## MCM3 – DNA replication licensing factor MCM3, Oryza sativa [Q0DHC4]

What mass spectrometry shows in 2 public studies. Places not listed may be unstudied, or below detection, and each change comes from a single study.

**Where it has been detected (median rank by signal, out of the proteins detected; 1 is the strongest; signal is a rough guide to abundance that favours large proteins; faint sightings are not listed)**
shoot | rank 1600 of 4300 (1 study)
shoot (Oryza sativa with Rhizoctonia solani) | rank 1600 of 4300 (1 study)
leaf | rank 3800 of 7800 (1 study)